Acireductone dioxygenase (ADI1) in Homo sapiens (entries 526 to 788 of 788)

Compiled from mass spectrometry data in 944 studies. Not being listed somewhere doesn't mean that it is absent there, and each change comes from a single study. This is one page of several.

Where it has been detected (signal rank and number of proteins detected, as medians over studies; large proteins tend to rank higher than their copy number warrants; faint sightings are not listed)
* K029A cells  no. 3500 of 6300 (1 study)
* metastatic pancreatic ductal adenocarcinoma tumor  no. 3700 of 7000 (1 study)
* MDA-MB-231-LM2 cells  no. 3300 of 5600 (1 study)
* CD8+ CAR-T cells  no. 3600 of 6400 (1 study)
* memory T cells  no. 3300 of 5500 (1 study)
* THP-1 macrophages  no. 3300 of 5500 (4 studies, 2500 to 4800)
* HFF-1 cells (Homo sapiens with Human betaherpesvirus 5)  no. 3200 of 5100 (1 study)
* acute myeloid leukemia cells  no. 3000 of 4300 (1 study)
* osteoblasts  no. 3800 of 7100 (1 study)
* PEO1 cells  no. 3600 of 6300 (1 study)
* naive T cells  no. 3400 of 5400 (1 study)
* brain  no. 3500 of 5500 (2 studies, 2900 to 4100)
* fibroblasts (Homo sapiens with Human betaherpesvirus 5)  no. 3900 of 6900 (1 study)
* SCaBER cells  no. 3500 of 5400 (1 study)
* white matter  no. 4000 of 6900 (1 study)
* iPSC-derived astrocytes (Homo sapiens with JC polyomavirus)  no. 4200 of 7600 (1 study)
* breast  no. 4200 of 7300 (1 study)
* iPSC-derived endothelial cells  no. 4000 of 6700 (1 study)
* Flp-In T-REx 293 cells  no. 4400 of 8300 (1 study)
* germinal vesicle oocytes  no. 3900 of 6000 (1 study)
* brain organoids (Homo sapiens with Oropouche virus)  no. 3600 of 5200 (1 study)
* iPSC-derived dopaminergic neurons  no. 4700 of 8800 (1 study)
* peripheral blood AML blasts  no. 3800 of 5500 (1 study)
* thoracic aorta  no. 4200 of 6800 (1 study)
* mesangial cells  no. 4300 of 6800 (1 study)
* exocrine pancreas  no. 3900 of 5800 (2 studies, 3400 to 4500)
* prefrontal cortex  no. 4800 of 8500 (1 study)
* skin tumor  no. 4200 of 6500 (1 study)
* induced neurons  no. 4300 of 6700 (2 studies, 4000 to 4700)
* transplanted colon organoids  no. 4400 of 6700 (1 study)
* exocrine pancreas parenchyma  no. 4100 of 5900 (1 study)
* SU.86.86 cells  no. 4800 of 7900 (1 study)
* D283 Med cells  no. 5300 of 9600 (1 study)
* iPSC-derived neural cells  no. 5300 of 8300 (1 study)
* pancreatic neuroendocrine neoplasm  no. 4900 of 7000 (1 study)

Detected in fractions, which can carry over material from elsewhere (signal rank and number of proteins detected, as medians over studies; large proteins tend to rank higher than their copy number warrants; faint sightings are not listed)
* HEK293F cells, sucrose cushion pellet  no. 180 of 2000 (1 study)
* MIA PaCa-2 cells, soluble fraction  no. 230 of 2000 (1 study)
* MIA PaCa-2 cells, culture medium  no. 310 of 2500 (1 study)
* MCF-7 cells, culture medium  no. 150 of 580 (1 study)
* MDA-MB-231 cells, cytosol  no. 630 of 4200 (1 study)
* U937 cells, culture medium  no. 470 of 2100 (1 study)
* SW480 cells, culture medium  no. 740 of 5100 (1 study)
* HEK293T cells, microsomes  no. 880 of 6400 (1 study)
* LS1034 cells, culture medium  no. 850 of 5700 (1 study)
* MDA-MB-231 cells, culture medium  no. 630 of 3000 (1 study)
* HEK293F cells, cytosol  no. 650 of 2900 (1 study)
* HEK293F cells, cytoplasm  no. 980 of 5700 (1 study)
* HEK293 cells, cytosol  no. 850 of 3500 (1 study)
* fibroblasts, cytosol (Homo sapiens with Murine respirovirus)  no. 1100 of 5900 (1 study)
* fibroblasts, cytosol  no. 1300 of 6100 (1 study)
* IMR-90 cells, soluble fraction  no. 1400 of 7100 (1 study)
* naive pluripotent stem cells, chromatin  no. 1400 of 5600 (1 study)
* engineered vascular tissue, ECM-enriched extract (guanidine)  no. 2000 of 7800 (1 study)
* engineered vascular tissue, soluble extract  no. 2300 of 8100 (1 study)

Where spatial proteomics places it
* cytosol  U2OS cells, Flp-In 293 cells, HEK293 cells, SGBS adipocytes, SGBS preadipocytes, iPSC-CMs, CFBE41o- cells

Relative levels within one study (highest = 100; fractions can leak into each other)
* haematopoietic and lymphoid cancer cell lines 100, prostate cancer cell lines 53, breast cancer cell lines 45, skin cancer cell lines 45, down to biliary tract cancer cell lines 25
* LCC2 cells 100, MCF7 cells 96, HCC1937 cells 78, SK-BR-3 cells 72, down to BT-549 cells 57
* MDA-MB-468 cells 100, HCC1937 cells 93, MDA-MB-231 cells 65, HCC2157 cells 63, down to SUM185PE cells 53
* hepatocytes 100, liver sinusoidal endothelial cells 29, hepatic stellate cells 12, Kupffer cells 5
* embryoid bodies 100, foreskin fibroblasts 97, embryonic stem cells 57
* ECRF24 cells 100, ACHN cells 67, Caki-2 cells 61, Caki-1 cells 47, down to A-498 cells 35
* RS4;11 cells 100, U-937 cells 89, NB4 cells 85, OCI-AML3 cells 79, down to SD-1 cells 16
* A375 cells 100, G-361 cells 94, SH-4 cells 82, RPMI-7951 cells 67, down to SK-MEL-1 cells 48
* TT cells 100, COR-L24 cells 69, SU.86.86 cells 19, KYSE-270 cells 2
* HEK293T cells 100, RPE1 cells 77, HCT116 cells 39, U2OS cells 29
* HuH-1 cells 100, Huh7 cells 90, HepG2 cells 72, SNU-182 cells 70, down to HLE cells 16
* MCF7 cells 100, NCI-H1975 cells 67, BLM cells 59, A431 cells 58, down to K562 cells 28
* MIA PaCa-2 cells 100, SW1990 cells 51, AsPC-1 cells 32, Panc 10.05 cells 26, down to PANC-1 cells 16
* HuH-1 cells 100, Huh7 cells 89, HepG2 cells 71, SNU-182 cells 70, down to HLE cells 16
* IGROV1 cells 100, CaOV3 cells 98, OVSAHO cells 75, A2780 cells 73, down to JHOC-5 cells 26
* fractions of neural stem cells: cytosol 100, whole 88, nucleus 36
* fractions of HEK293T cells: whole 100, microsomes 72, REEP5-positive ER membrane vesicles 57
* fractions of MDA-MB-231 cells: blebbisomes 100, motile vesicles 73, large extracellular vesicles 62, small extracellular vesicles 40

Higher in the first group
* 22Rv1 prostate cancer cells vs benign RWPE-1 cells, both in MEM [human 22Rv1 prostate cancer cells vs human RWPE-1 benign prostate epithelial cells]: 2.3× (n=3)
* HSL siRNA knockdown vs control GFP siRNA [conditioned medium of human adipocytes differentiated in culture from adipose-derived stem cells]: 1.7× (n=8)
* EBV infection (4 days) vs uninfected [primary B cells isolated from human peripheral blood and cultured]: 3.1× (n=3)
* EBV infection (7 days) vs uninfected [primary B cells isolated from human peripheral blood and cultured]: 2.4× (n=3)
* EBV infection (14 days) vs uninfected [primary B cells isolated from human peripheral blood and cultured]: 2.1× (n=3)
* EBV infection (28 days) vs uninfected [primary B cells isolated from human peripheral blood and cultured]: 2× (n=3)
* trastuzumab-resistant vs parental [human BT-474 breast cancer cells]: 1.9×
* 3D culture vs 2D culture [human C3A hepatocellular carcinoma cells]: 1.9× (n=3)
* SARS-CoV-2 infection (24 h) vs mock [human Calu-3 cells]: 2× (n=3)
* hESC-macrophage engraftment vs no macrophages, day 3 [engineered cardiac microtissues from human embryonic stem cell-derived cardiomyocytes and fibroblasts]: 2× (n=7)
* schizophrenia patient-derived vs healthy control-derived [cerebral organoids (35-40 days in vitro) differentiated from human induced pluripotent stem cells]: 1.3× (n=8)
* differentiated cells vs stem cells [differentiated epithelial cells of human colon organoids grown in vitro vs stem cells of human colon organoids grown in vitro]: 1.5× (n=3)
* conversion into adipocyte-like cells vs non-converted fibroblasts [normal human dermal fibroblasts cultured in vitro]: 3× (n=6)
* rosiglitazone vs solvent control [adipocytes differentiated in culture from stromal vascular fraction cells of human subcutaneous adipose tissue]: 2.1× (n=7)
* embryoid body differentiation vs undifferentiated stem cells [embryoid bodies differentiated from human HS980 embryonic stem cells vs human HS980 embryonic stem cells]: 1.7× (n=3)
* invasive carcinoma vs FOXJ1-negative epithelium [laser-microdissected epithelial cells from human fallopian tube lesions and high-grade serous carcinoma]: 2.1× (n=6)
* heat shock vs control [crude chromatin fraction of human HEK293 cells]: 4× (n=3)
* heat shock followed by recovery vs control [crude chromatin fraction of human HEK293 cells]: 3.4× (n=3)
* day 20 of HC3X differentiation vs day 0 undifferentiated [human induced pluripotent stem cells undergoing hepatogenic differentiation]: 2.2× (n=4)
* venetoclax-azacitidine resistant subline vs parental [human HL-60 acute myeloid leukemia cells]: 1.6× (n=4)
* ionizing radiation-induced senescence vs proliferating cells [human hTERT RPE-1 retinal pigment epithelial cells]: 1.5× (n=4)
* Inflachromene (5 days) vs untreated [proliferative early-passage human IMR90 lung fibroblasts]: 1.5× (n=3)
* DMAG-17 (3 days) vs untreated [proliferative early-passage human IMR90 lung fibroblasts]: 1.5× (n=3)
* day 1 vs day 0 of neuronal differentiation [H9 human embryonic stem cells differentiating into induced neurons by NGN2 induction]: 1.4× (n=2)
* day 2 vs day 0 of neuronal differentiation [H9 human embryonic stem cells differentiating into induced neurons by NGN2 induction]: 1.5× (n=2)
* day 60 vs day 5 of maturation, wild type [human iPSC-derived cardiomyocytes]: 3.6× (n=3)
* chronic BRAF-inhibitor resistant vs parental, both DMSO-treated [human K029A melanoma cells]: 1.4× (n=3)
* hepatocellular carcinoma vs intrahepatic cholangiocarcinoma on normal liver [fresh-frozen tumour tissue from patients with liver or bile duct cancers]: 6.1× (n=6)
* lung tumor vs normal tumor-adjacent tissue [lung tissue of non-small cell lung cancer patients]: 2.1× (n=25)
* M2a (M-CSF, then IL-4 and IL-13) vs M1 (GM-CSF, then LPS and IFN-γ) [primary human monocyte-derived macrophages differentiated in vitro from blood CD14+ monocytes]: quantified only in M2a (n=4)
* ONECUT2 induction with doxycycline vs uninduced [human NCI-H510 small cell lung cancer cells with doxycycline-inducible ONECUT2]: 1.6× (n=4)
* RMC-7977 (168 h) vs DMSO [human PANC-1 pancreatic cancer cells]: 1.8× (n=3)
* STAU1 knockdown vs control [human RD embryonal rhabdomyosarcoma cells]: 1.7× (n=3)
* palbociclib alone (enlarged) vs palbociclib plus Torin1 for 6 days [human RPE1 cells arrested in G1 with palbociclib]: 2.3× (n=3)
* CTCF degradation by IAA (24 h) vs untreated [human SEM B-cell acute lymphoblastic leukemia cells carrying an auxin-inducible degron on CTCF]: 1.3× (n=3)
* 500 nM decitabine vs untreated [human SKOV3-IP1 ovarian cancer cells]: 1.6× (n=3)
* MZ1-resistant vs parental [human SUM159 breast cancer cells]: 1.8× (n=4)
* 2% DMSO vs N2B27 medium without DMSO [human naive pluripotent stem cells differentiated in 2D culture toward trophectoderm]: 1.8×
* 32 °C vs 37 °C in CPSF6 knockdown cells [human U-2 OS osteosarcoma cells]: 2× (n=4)
* TA shRNA knockdown vs wild type (10 days) [human WaGa Merkel cell carcinoma cells]: 1.8× (n=3)

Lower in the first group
* PeS-9 (4 µM, 4 h) vs DMSO vehicle [human 22Rv1 prostate cancer cells]: 3.2× (n=3)
* PeS-9 (4 µM, 48 h) vs DMSO vehicle [human 22Rv1 prostate cancer cells]: 2.5× (n=3)
* dBET6-resistant vs parental [human A1847 ovarian cancer cells]: 1.6× (n=4)
* thalidomide-degrader-resistant vs parental [human A1847 ovarian cancer cells]: 1.6× (n=4)
* PRDX6 knockdown vs control siRNA [human A549 lung carcinoma cells]: 2.1× (n=3)
* PRDX6 knockdown vs control siRNA, both with 4 Gy ionizing radiation [human A549 lung carcinoma cells]: 2.2× (n=3)
* term vs second trimester gestation [extracellular vesicles isolated from human amniotic fluid]: 1.8× (n=6)
* osteogenic induction for 14 days vs growth medium (day 0), mock control cells [human ASC/TERT1 adipose-derived mesenchymal stem cells carrying an empty vector]: 2.9× (n=3)
* osteogenic induction for 14 days vs growth medium (day 0), control shRNA cells [human ASC/TERT1 adipose-derived mesenchymal stem cells carrying a control shRNA vector]: 2.4× (n=3)
* 100 µM paraquat (24 h) vs untreated [primary human brain microvascular endothelial cells expanded in culture]: 2× (n=3)
* BT-549 triple-negative breast cancer cells vs non-tumorigenic MCF-10A cells [human BT-549 breast cancer cells vs human MCF-10A breast epithelial cells]: 1.9× (n=9)
* TNFa-mix vs untreated [human Caco-2 cells]: 1.7× (n=6)
* STBD1 siRNA knockdown vs control siRNA [human clear cell renal cell carcinoma (ccRCC) cell line cells]: 1.6× (n=3)
* doxycycline-induced EWSR1-ERG knockdown vs untreated [human CHLA-25 Ewing sarcoma cells with doxycycline-inducible EWSR1-ERG shRNA]: 1.6× (n=3)
* interferon gamma (600 ng/ml, 48 h) vs DMSO vehicle control [colorectal cancer patient-derived organoid cells expanded in culture]: 1.8× (n=3)
* cortical organoids (IDMA medium) vs undifferentiated iPSCs [10-week cortical organoids differentiated from human induced pluripotent stem cells vs human induced pluripotent stem cells (UCLiOO017-A-1 line)]: quantified only in iPSC (n=3)
* 14 days of differentiation (PBS) vs undifferentiated [human neural stem cells differentiated in culture for 14 days vs human neural stem cells in culture]: 1.6× (n=3)
* HSV-1 infection 36 h vs 0 h [human gingival fibroblasts cultured in vitro]: 2.3× (n=3)
* HSV-1 infection 48 h vs 0 h [human gingival fibroblasts cultured in vitro]: 2.4× (n=3)
* HSV-1 infection 72 h vs 0 h [human gingival fibroblasts cultured in vitro]: 3× (n=3)
* 5 µM FRB44 vs untreated [patient-derived GNS166 glioma stem cells cultured as adherent neural stem cell cultures]: 2.4× (n=4)
* 5 µM FRB56 vs untreated [patient-derived GNS166 glioma stem cells cultured as adherent neural stem cell cultures]: 2× (n=4)
* NUP58 hypomorphic mutant clones vs empty vector control, both early passage [human HAP1 cells]: 1.5× (n=3)
* formalin fixation vs fresh-frozen, 120 min heat incubation [human HEK293 cells]: 5.9× (n=4)
* FLAG-UPF3A overexpression vs wild type [human HEK293 cells]: quantified only in wild type (n=4)
* MRPS27 knockout vs wild type [human HEK293 cells]: 1.7× (n=4)
* ATP5MG-tFT expression vs no fusion protein [human HEK293 Flp-In T-REx cells]: 1.7× (n=4)
* chronic heat stress 39 °C for 4 days vs 37 °C, Hsp90β knockout [human HEK293T cells]: 2.2× (n=3)
* abasic-modified miR-34a vs negative control siRNA [human HEK293T cells]: 1.3× (n=5)
* high-dose deoxynivalenol vs DMSO vehicle [differentiated human HepaRG hepatocyte-like cells]: 1.7× (n=4)
* serum-free substitute vs fetal bovine serum at seeding, 1 week culture [3D spheroids of primary human hepatocytes]: 1.6× (n=4)
* HCMV infection (72 h) vs mock, in wild-type cells [human HFF-1 foreskin fibroblasts]: 1.7× (n=4)
* HCMV infection (48 h) vs mock, in ZAP knockout cells [human HFF-1 foreskin fibroblasts]: 1.7× (n=4)
* HCMV infection (72 h) vs mock, in ZAP knockout cells [human HFF-1 foreskin fibroblasts]: 2.1× (n=4)
* MVA infection (18 h) vs mock-infected [human HFFF-TERT telomerase-immortalised foreskin fibroblasts]: 1.4× (n=2)
* MVA infection with cytosine arabinoside (18 h) vs mock-infected [human HFFF-TERT telomerase-immortalised foreskin fibroblasts]: 1.5× (n=2)
* HK83 Δhcp vs wild-type HK83, both with A. actinomycetemcomitans JP2 [immortalized human gingival keratinocyte HGEK-16 cells]: 2.1× (n=6)
* ATRA (10 µM, 72 h) vs no ATRA, wild type [human HL-60 cells]: 1.9× (n=2)
* Torin2 (24 h) vs DMSO [human HMC3 microglial cells]: 1.7× (n=3)
* miR-940 overexpression vs control pre-miR transfection [human HT-1080 fibrosarcoma cells]: 3× (n=4)
* PSTK knockout vs wild type, both treated with BSO [human HT-1080 cells]: 2.2× (n=5)
* PHD2 and GSTP1 double knockout vs control [human HT29 colorectal cancer cells]: 1.7× (n=3)
* day 8 vs day 0 of neuronal differentiation [H9 human embryonic stem cells differentiating into induced neurons by NGN2 induction]: 1.5× (n=2)
* day 10 vs day 0 of neuronal differentiation [H9 human embryonic stem cells differentiating into induced neurons by NGN2 induction]: 1.6× (n=2)
* day 12 vs day 0 of neuronal differentiation [H9 human embryonic stem cells differentiating into induced neurons by NGN2 induction]: 1.9× (n=2)
* 9 days of differentiation vs undifferentiated iPSCs [human iPSC-derived NGN2-induced glial-free excitatory neurons (igNeurons) differentiated from iPSCs]: 54× (n=3)
* day 40 neurons vs undifferentiated iPSCs [human iPSC-derived NGN2-induced glial-free excitatory neurons (igNeurons) differentiated from iPSCs]: quantified only in iPSC day 0 (n=3)
* day 7 of neuronal induction vs undifferentiated iPSCs [human iPSC-derived cells carrying doxycycline-inducible NGN2, cultured feeder-free]: 3.2× (n=3)
* day 14 of neuronal induction vs undifferentiated iPSCs [human iPSC-derived cells carrying doxycycline-inducible NGN2, cultured feeder-free]: 3.4× (n=3)
* iPSC 201B7 vs parental dermal fibroblasts [human induced pluripotent stem cells 201B7 vs human dermal fibroblasts HDF1388 in culture]: 2× (n=3)
* aneurysm tissue without thrombus vs control aorta [infrarenal abdominal aorta tissue from human adults]: 4× (n=5)
* day 7 of neuronal differentiation vs undifferentiated iPSCs [human KOLF2.1J iPSCs differentiated into neurons in culture]: 2.2× (n=5)
* day 14 of neuronal differentiation vs undifferentiated iPSCs [human KOLF2.1J iPSCs differentiated into neurons in culture]: 1.8× (n=5)
* day 21 of neuronal differentiation vs undifferentiated iPSCs [human KOLF2.1J iPSCs differentiated into neurons in culture]: 2.3× (n=5)
* day 28 of neuronal differentiation vs undifferentiated iPSCs [human KOLF2.1J iPSCs differentiated into neurons in culture]: 3.9× (n=5)
* day 5 vs day 3 of doxycycline-induced NGN3 differentiation [human NGN3-inducible iPSC-derived neurons (NGN3m line) differentiated in culture]: 1.9× (n=3)
* day 4 of differentiation vs day 0 iPSCs [human Ff-I01 iPSCs differentiated into hepatocyte-like cells in 2D culture]: 1.4× (n=2)
* day 7 of differentiation vs day 0 iPSCs [human Ff-I01 iPSCs differentiated into hepatocyte-like cells in 2D culture]: 1.4× (n=3)
* day 11 of differentiation vs day 0 iPSCs [human Ff-I01 iPSCs differentiated into hepatocyte-like cells in 2D culture]: 1.9× (n=3)
* day 13 of differentiation vs day 0 iPSCs [human Ff-I01 iPSCs differentiated into hepatocyte-like cells in 2D culture]: 1.6× (n=3)
* day 17 of differentiation vs day 0 iPSCs [human Ff-I01 iPSCs differentiated into hepatocyte-like cells in 2D culture]: 1.8× (n=2)
* heat shock (2 h recovery) vs mock shock [NP-40-soluble proteins of human K562 cells]: 1.3× (n=3)
* hepatocellular carcinoma tumor vs adjacent non-tumor tissue [liver tissue from patients with hepatocellular carcinoma]: 2× (n=124)
* lymphocyte-rich hepatocellular carcinoma vs adjacent normal tissue [formalin-fixed paraffin-embedded liver tissue from patients with hepatocellular carcinoma]: 1.9× (n=13)
* hepatocellular carcinoma tumor vs adjacent non-tumorous liver [immune cell-depleted cell pellets (tumor, hepatocyte and stromal cells) from liver tissue of patients with hepatocellular carcinoma]: 3.3× (n=29)
* severe alcohol-related hepatitis vs healthy liver [RIPA-soluble protein fraction of human liver tissue]: 1.6× (n=11)
* apalutamide-resistant vs parental [human LNCaP prostate cancer cells grown as 3D organoids in matrix]: 2.1× (n=4)
* compound T (48 h) vs DMSO [human LNCaP cells]: 1.8× (n=3)
* day 15 of differentiation vs day 0, wild type [human LUHMES cells differentiated towards neurons in culture]: 1.6× (n=3)
* 25% cell-free amniotic fluid vs none, both with TGFb [human LX2 hepatic stellate cells]: 1.6× (n=3)
* doxycycline-induced expanded PABPN1 (Ala16) vs vehicle [cytosolic fraction of human MB135 myoblasts with inducible PABPN1 Ala16]: 1.7× (n=3)
* co-culture with MDA-MB-231 cells (24 h, Transwell) vs culture alone [human MCF7 breast cancer cells]: 1.4× (n=3)
* co-culture with neural progenitor cells vs spheroids alone [human MCF-7 breast cancer cells FACS-sorted from 3D spheroids]: 1.9× (n=4)
* WEHI-092 (10 µM, 24 h) vs DMSO [human MDA-MB-231 breast cancer cells]: 1.5× (n=4)
* CD44 siRNA knockdown vs control [human MDA-MB-468 breast cancer cells]: 1.4× (n=3)
* JPH203 vs untreated [human MIA PaCa-2 pancreatic cancer cells]: 1.4× (n=3)
* 100 nM crenolanib vs DMSO control [human MOLM-14 acute myeloid leukemia cells]: 1.5× (n=3)
* crenolanib plus HPI-1 combination vs DMSO control [human MOLM-14 acute myeloid leukemia cells]: 1.4× (n=3)
* M1 polarization (LPS + IFN-gamma) vs M2 polarization (IL-4 + IL-13) [in vitro polarized macrophages derived from blood monocytes of healthy donors]: 2.2× (n=3)
* differentiation time point 10 vs time point 1 [human iPSC-derived patterned motor neurons]: 3.5× (n=2)
* IFN-γ (48 h) vs no IFN-γ, both with PTP4A1 siRNA [human NCI-H1944 lung adenocarcinoma cells]: 1.4× (n=3)
* day 21 neural stem cells vs day 0 iPSCs [3D neural stem cell spheroids derived from human SBAD2 iPSCs by neural induction vs human SBAD2 induced pluripotent stem cells]: 1.8× (n=5)
* PRLX-93936 (500 nM, 10 h) vs DMSO [human PANC-1 pancreatic cancer cells]: 1.5× (n=3)
* 500 nM brequinar (7 days) vs DMSO [human PaTu-8902 pancreatic cancer cells]: 1.7× (n=3)
* 5 uM brequinar (7 days) vs DMSO [human PaTu-8902 pancreatic cancer cells]: 1.4× (n=3)
* day 18 vs day 0 of neuronal induction, 2D culture [human ReNcell neural stem cells differentiated into neurons]: 2.1× (n=2)
* day 8 vs day 0 of neuronal induction, 3D culture [human ReNcell neural stem cells differentiated into neurons]: 1.7× (n=2)
* 10 µM TCBPA vs DMSO (8 days) [in vitro differentiated human SGBS adipocytes]: 1.5× (n=4)
* differentiated vs undifferentiated, wild type [human SH-SY5Y neuroblastoma cells]: 1.7× (n=3)
* heterozygous USP7 knockout vs wild type, undifferentiated [human SH-SY5Y neuroblastoma cells]: 1.7× (n=3)
* retinoic acid in 10% FBS for 6 days vs undifferentiated [human SH-SY5Y neuroblastoma cells]: 2.4× (n=3)
* retinoic acid then retinoic acid plus TPA in 10% FBS for 6 days vs undifferentiated [human SH-SY5Y neuroblastoma cells]: 2× (n=3)
* retinoic acid in 3% FBS for 6 days vs undifferentiated [human SH-SY5Y neuroblastoma cells]: 1.5× (n=3)
* retinoic acid then retinoic acid plus TPA in 3% FBS for 6 days vs undifferentiated [human SH-SY5Y neuroblastoma cells]: 1.7× (n=3)
* differentiation for 10 days vs undifferentiated, wild type [human SH-SY5Y neuroblastoma cells]: 1.6× (n=3)
* 2 days after wounding vs 1 day after wounding [full-thickness skin biopsies from leg wounds of healthy older adults]: 1.7× (n=14)
* 7 days after wounding vs 1 day after wounding [full-thickness skin biopsies from leg wounds of healthy older adults]: 1.5× (n=14)
* FB23-2 (8 µM, 24 h) vs DMSO [patient-derived SU-DIPGXIII diffuse midline glioma cells]: quantified only in DMSO control (n=3)
* oxaliplatin vs untreated, both with OGT knockdown [human SW620 colorectal cancer cells]: 3× (n=3)
* MVA infection (12 h) vs mock-infected (12 h) [PMA-differentiated human THP-1 macrophages]: 1.6× (n=2)
* MVA infection with cytosine arabinoside (12 h) vs mock-infected (12 h) [PMA-differentiated human THP-1 macrophages]: 1.5× (n=2)
* PMA-differentiated M0 macrophages vs undifferentiated THP-1 monocytes [PMA-differentiated human THP-1 macrophages vs human THP-1 cells]: 2.4× (n=3)
* DON vs untreated [human U1 promonocytic cells latently infected with HIV-1]: 1.4× (n=3)
* DON plus prostratin vs untreated [human U1 promonocytic cells latently infected with HIV-1]: 1.5× (n=3)
* 10 µM ALGERNON (72 h) vs untreated [human U251 glioblastoma cells]: 1.9× (n=3)
* CPSF6 knockdown vs non-silencing control, both at 37 °C [human U-2 OS osteosarcoma cells]: 1.7× (n=4)
* CPSF6 knockdown vs non-silencing control, both at 39 °C [human U-2 OS osteosarcoma cells]: 1.8× (n=4)
* DON vs untreated [human U937 promonocytic cells]: 1.3× (n=3)
* DON plus prostratin vs untreated [human U937 promonocytic cells]: 1.3× (n=3)
* 1 mM glyoxal (48 h) vs untreated [primary human umbilical vein endothelial cells (HUVEC)]: 1.5× (n=4)
* 1 mM glyoxal (48 h) vs untreated [primary human umbilical vein endothelial cells (HUVEC) cultured in vitro]: 1.6× (n=4)
* laminar shear stress vs static [human umbilical vein endothelial cells (HUVEC) cultured under flow or static conditions]: 1.6× (n=4)

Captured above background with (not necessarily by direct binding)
* K57A-Rlig1 pull-down vs bead control, menadione-treated cells [pull-downs with recombinant K57A-Rlig1 from lysates of human HEK293 Rlig1-knockout cells vs pull-downs with beads alone from lysates of human HEK293 Rlig1-knockout cells]: quantified only in K57A-Rlig1 (n=3)
* APEX2-HspB2 with equimolar HspB3 vs APEX2-NLS control [streptavidin pull-downs of biotinylated proteins from human HEK293T cells]: 2.7× (n=2)
* NUDT5-3xFlag pull-down vs untagged control pull-down [anti-FLAG pull-downs from human HEK293T cells]: 2.6× (n=3, technical repeats)
* NUDT5 Y74F-3xFlag pull-down vs untagged control pull-down [anti-FLAG pull-downs from human HEK293T cells]: 3× (n=3, technical repeats)
* His-VHHp62 pull-down vs beads without VHHp62 [anti-His magnetic bead pull-downs from lysates of human Huh7 cells]: 7.1× (n=3)
* G3BP1-APEX vs NES-APEX pull-down, both with DMSO and arsenate stress [streptavidin pull-downs of APEX-biotinylated proteins from tetracycline-induced human U2OS cells under sodium arsenate stress]: 2.5× (n=3)
* G3BP1-APEX vs NES-APEX pull-down, both with QUMA-1 and arsenate stress [streptavidin pull-downs of APEX-biotinylated proteins from tetracycline-induced human U2OS cells under sodium arsenate stress]: 2.2× (n=4)

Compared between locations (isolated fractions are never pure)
* primary adipocytes vs stromal vascular fraction [Homo sapiens]: 1.9× higher (n=7)
* nucleus vs cytosol, resting cells [Homo sapiens CD4+ T cells]: 4.7× lower (n=3)
* membrane/organelle fraction vs cytosol, resting cells [Homo sapiens CD4+ T cells]: 2.5× lower (n=3)
* cultured fibroblasts vs cultured keratinocytes [Homo sapiens]: 2.7× higher (n=5)
* embryonic stem cells vs foreskin fibroblasts [Homo sapiens]: 2.9× lower (n=3)
* fibroblasts vs iPSCs [Homo sapiens]: 1.5× higher (n=3)
* foreskin fibroblasts vs H9 embryonic stem cells [Homo sapiens]: 1.5× higher (n=3)
* foreskin fibroblasts vs HS980 embryonic stem cells [Homo sapiens]: 1.7× higher (n=3)
* HCT116 vs HCT15 cells, both with BSA vehicle [Homo sapiens]: 1.9× lower (n=6)
* nuclear fraction vs cytoplasmic fraction [Homo sapiens HEK293F cells]: quantified only in cytoplasm input (n=4)
* microsomes vs cell lysate [human HEK293T cells expressing cleavable epitope-tagged REEP5]: 1.5× lower (n=3)
* hepatic stellate cells vs hepatocytes [Homo sapiens]: 8.2× lower (n=3)
* HepG2 cells vs PH5CH hepatocytes [Homo sapiens]: 1.6× higher (n=3)
* HLE cells vs PH5CH hepatocytes [Homo sapiens]: 2.6× lower (n=3)
* HT-29 cells vs iPSCs [Homo sapiens]: 1.4× higher (n=3)
* hiPS cells vs HEK293 cells, both carrying inducible KRAB-dCas9 [Homo sapiens]: 2.8× lower (n=3)
* KURAMOCHI vs CAOV3 cells [Homo sapiens]: 1.7× lower (n=6)
* liver sinusoidal endothelial cells vs hepatocytes [Homo sapiens]: 3.4× lower (n=3)
* nucleus vs whole cell input [human neural stem cells]: 2.5× lower (n=4)
* nucleus vs cytosol [human neural stem cells]: 2.8× lower (n=4)
* hSYN1::dTomato+ neurons vs SOX2::EGFP+ progenitors at day 40 [Homo sapiens]: 1.4× lower (n=3)
* hSYN1::dTomato+ neurons vs SOX2::EGFP+ progenitors at day 90 [Homo sapiens]: 1.4× lower (n=3)
* hSYN1::dTomato+ neurons vs SOX2::EGFP+ progenitors at day 120 [Homo sapiens]: 1.3× lower (n=3)
* whole adipose tissue vs stromal vascular fraction [Homo sapiens]: 1.6× higher (n=7)

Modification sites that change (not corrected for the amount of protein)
* K140 acetylation (Q9BV57): HDAC3 knockout with catalytically inactive HDAC3 vs wild type [human HAP1 cells]: 1.5× lower (n=3)
* K45 acetylation (Q9BV57): HDAC3 knockout with catalytically inactive HDAC3 vs wild type [human HAP1 cells]: 1.4× lower (n=3)
* K73 acetylation (Q9BV57): MS-275 (3 µM, 24 h) vs untreated [human HAP1 cells]: 1.4× lower (n=3)
* K73 acetylation (Q9BV57): HDAC2 knockout with catalytically inactive HDAC2 vs wild type [human HAP1 cells]: 1.8× lower (n=3)
* K73 acetylation (Q9BV57): HDAC3 knockout with catalytically inactive HDAC3 vs wild type [human HAP1 cells]: 1.8× lower (n=3)
* K80 acetylation (Q9BV57): HDAC3 knockout with catalytically inactive HDAC3 vs wild type [human HAP1 cells]: 1.5× lower (n=3)
* Y132 phosphotyrosine (Q9BV57): pirtobrutinib vs DMSO in BTK L528W cells [human TMD8 lymphoma cells expressing BTK]: 1.5× lower (n=3)